**Staphylococcus aureus SAUSA300_2316 (Acetyltransferase, GNAT family) [A0A0H2XGV3]**

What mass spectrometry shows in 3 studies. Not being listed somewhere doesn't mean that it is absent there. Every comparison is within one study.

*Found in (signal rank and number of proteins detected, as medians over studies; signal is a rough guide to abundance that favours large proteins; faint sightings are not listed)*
* cultured cells; #1100 of 1900 (3 studies, 760 to 1100)

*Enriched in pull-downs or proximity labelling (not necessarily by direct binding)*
* 3 µM L15 probe vs DMSO [Staphylococcus aureus USA300 Lac (JE2) cells, UV-irradiated, biotin-clicked and streptavidin-enriched]: 3.1× (n=4)
* 6 µM L15 probe vs DMSO [Staphylococcus aureus USA300 Lac (JE2) cells, UV-irradiated, biotin-clicked and streptavidin-enriched]: 4.9× (n=4)